Title: Putative alkylhydroperoxidase (PA14_34460), Pseudomonas aeruginosa

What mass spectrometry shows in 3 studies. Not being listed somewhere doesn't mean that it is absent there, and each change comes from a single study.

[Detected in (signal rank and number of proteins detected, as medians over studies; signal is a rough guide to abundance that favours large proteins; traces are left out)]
- pellicle biofilm [no. 730 of 1800 (1 study)]

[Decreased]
- nutrient-replete growth vs 48 h nitrogen starvation — Pseudomonas aeruginosa UCBPP-PA14 cells in MOPS minimal medium — 5.9-fold (n=4)
- 3 h vs 1 h of growth — Pseudomonas aeruginosa PA14 liquid cultures — 5.6-fold (n=4)
- 6 h vs 1 h of growth — Pseudomonas aeruginosa PA14 liquid cultures — 2.7-fold (n=4)